Small-molecule content of cecal contents from untreated male C57BL/6J mice

Cecal contents were collected from adult male C57BL/6J mice that served as untreated controls in a study of dietary exposure to 2,3,7,8-tetrachlorodibenzofuran (TCDF). TCDF is a persistent environmental pollutant that activates the aryl hydrocarbon receptor, which shapes gut microbial communities and host immunity. These controls received plain dough pills and no pollutant. The material is a mixture of gut bacteria, host secretions and undigested diet, so its metabolites come from both microbes and the host.

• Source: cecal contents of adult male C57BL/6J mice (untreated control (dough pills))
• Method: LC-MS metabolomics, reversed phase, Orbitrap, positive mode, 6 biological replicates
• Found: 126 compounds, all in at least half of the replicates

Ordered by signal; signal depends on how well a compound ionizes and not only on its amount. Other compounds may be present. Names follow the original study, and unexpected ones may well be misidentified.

Rank	Molecule	Found in
1	Glutamic acid	6/6
2	Succinic acid or Methylmalonic acid	6/6
3	Nicotinic acid	6/6
4	Pantothenic acid	6/6
5	Malic acid	6/6
6	Taurine	6/6
7	Lactic acid	6/6
8	Pyroglutamic acid	6/6
9	Leucine or Isoleucine	6/6
10	Aspartic acid	6/6
11	Glucose	6/6
12	N-Acetylaspartic acid	6/6
13	2-Keto-gluconic acid	6/6
14	Citrulline	6/6
15	Hexose phosphate	6/6
16	4-Pyridoxic acid	6/6
17	Tryptophan	6/6
18	Glycerol 3-phosphate	6/6
19	Orotic acid	6/6
20	Glutamine	6/6
21	Threonine or Homoserine	6/6
22	N-Carbamoylaspartic acid	6/6
23	Sedoheptulose phosphate	6/6
24	Proline	6/6
25	Ribose	6/6
26	Alanine or Sarcosine	6/6
27	Phenyllactic acid	6/6
28	Acetylglycine	6/6
29	Serine	6/6
30	N-Acetylglucosamine phosphate	6/6
31	2-Isopropylmalic acid	6/6
32	dTMP	6/6
33	4-Aminobutyric acid	6/6
34	Maleic acid	6/6
35	Hydroxyisocaproic acid	6/6
36	N-Acetylglutamine	6/6
37	Gluconic acid	6/6
38	Glycine	6/6
39	Ser-Asp	6/6
40	Quinolinic acid	6/6
41	Trehalose or Sucrose	6/6
42	Ribulose 5-phosphate	6/6
43	Lysine	6/6
44	dCMP	6/6
45	Gluconolactone	6/6
46	Deoxyribose phosphate	6/6
47	3-Phosphoglyceric acid	6/6
48	N-Acetylglutamic acid	6/6
49	Fumaric acid	6/6
50	Fructose 6-phosphate	6/6
51	Pyruvic acid	6/6
52	UMP	6/6
53	2-Oxoglutaric acid	6/6
54	dAMP	6/6
55	2-Aminooctanoic acid	6/6
56	Dihydroxyacetone phosphate	6/6
57	Ribose 5-phosphate	6/6
58	Aminoadipic acid	6/6
59	Glucaric acid	6/6
60	FMN	6/6
61	Histidine	6/6
62	Citric acid or Isocitric acid	6/6
63	Hydroxyproline or Aminolevulinic acid	6/6
64	N-Acetylornithine	6/6
65	Aconitic acid	6/6
66	Asparagine	6/6
67	AMP	6/6
68	Methionine	5/6
69	Acetyllysine	6/6
70	Cystathionine	6/6
71	Inosine	6/6
72	CMP	6/6
73	Acetoacetic acid	6/6
74	Dihydroorotic acid	6/6
75	Indole-3-carboxylic acid	6/6
76	Prephenic acid	6/6
77	dGDP	6/6
78	2-Ketoisovaleric acid	6/6
79	Leu-Asp	6/6
80	Ketoleucine	6/6
81	GMP	6/6
82	Ser-Leu-Asp or Ser-Ile-Asp	6/6
83	Pro-Glu	6/6
84	Ornithine	6/6
85	Adenosine	6/6
86	Citraconic acid	6/6
87	Ile-Asp-Ser	6/6
88	IMP	6/6
89	Phosphoenolpyruvic acid	6/6
90	Asp-Leu-Ser or Asp-Ile-Ser	6/6
91	Thiamine	6/6
92	2,3-Dihydroxybenzoic acid	6/6
93	5-Methoxytryptophan	6/6
94	Phosphoserine	6/6
95	3-Methylphenylacetic acid	6/6
96	4-Hydroxyphenyllactic acid	6/6
97	Hydroxyphenylacetic acid	6/6
98	Riboflavin	6/6
99	Guanine	6/6
100	Erythrose 4-phosphate	6/6
101	Asp-Leu-His	6/6
102	3-Hydroxybutyric acid	6/6
103	O-Acetylserine	6/6
104	Pipecolic acid	6/6
105	Anthranilic acid	6/6
106	GDP	6/6
107	Folic acid	6/6
108	Pyridoxine	6/6
109	6-Phosphogluconic acid	6/6
110	Oxaloacetic acid	6/6
111	4-Aminobenzoic acid	6/6
112	Ascorbic acid	6/6
113	Glutathione	6/6
114	UDP	6/6
115	Pyridoxamine	6/6
116	Fructose 1,6-bisphosphate	6/6
117	Trehalose 6-phosphate	6/6
118	Cytosine	6/6
119	CDP	6/6
120	Phenylpyruvic acid	6/6
121	UDP-glucose	6/6
122	4'-Phosphopantothenic acid	6/6
123	Deoxyinosine	6/6
124	UDP-N-acetylglucosamine	6/6
125	3-Methylthiopropionic acid	4/6
126	ATP	5/6

Glutamic acid and succinic acid (or its isomer methylmalonic acid) lead the list. Succinate is a common intermediate of bacterial fermentation in the large intestine. Below them come B vitamins and their derivatives (nicotinic acid, pantothenic acid, 4-pyridoxic acid), organic acids such as malate and lactate, and free amino acids, which fits an environment dominated by microbial metabolism.